## IGLV4-3, Immunoglobulin lambda variable 4-3, Homo sapiens [A0A075B6K6]

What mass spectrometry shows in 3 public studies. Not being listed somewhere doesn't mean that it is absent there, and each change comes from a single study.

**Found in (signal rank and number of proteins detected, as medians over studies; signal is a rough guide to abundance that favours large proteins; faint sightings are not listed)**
  saliva  rank 460 of 1000 (1 study)
  blood plasma  rank 520 of 840 (1 study)

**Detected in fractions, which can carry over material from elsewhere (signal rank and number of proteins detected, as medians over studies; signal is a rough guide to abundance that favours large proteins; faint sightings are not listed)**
  blood serum, extracellular vesicles (Homo sapiens with Mycobacterium tuberculosis)  rank 50 of 390 (1 study)
  blood serum, extracellular vesicles  rank 49 of 370 (1 study)